**D-isomer specific 2-hydroxyacid dehydrogenase family protein (PP_4316) in Pseudomonas putida**

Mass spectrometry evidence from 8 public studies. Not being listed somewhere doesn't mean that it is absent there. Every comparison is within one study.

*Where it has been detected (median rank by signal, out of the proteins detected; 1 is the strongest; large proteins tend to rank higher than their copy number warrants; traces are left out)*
- cultured cells [#1200 of 2000 (6 studies, 740 to 1300)]

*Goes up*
- 30 mM NaF vs no NaF in PP_3125 deletion [Pseudomonas putida KT2440 cells in early exponential growth]: 4.4-fold (n=3)
- 0.2 mM NaF vs no NaF in crcB deletion [Pseudomonas putida KT2440 cells in early exponential growth]: 2.6-fold (n=3)

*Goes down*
- p-coumarate added to D-alanine and L-malate vs D-alanine and L-malate alone [engineered Pseudomonas putida KT2440 strain grown in M9 minimal medium]: quantified only in alanine + malate (n=3)
- isoprenol vs no isoprenol [Pseudomonas putida KT2440 strain HGL0638 cultured in M9 glucose medium]: 1.7-fold (n=3)
- CRISPRi PP_0812+PP_2136 vs control strain [Pseudomonas putida KT2440 CRISPRi strains engineered for isoprenol production]: 1.5-fold (n=3)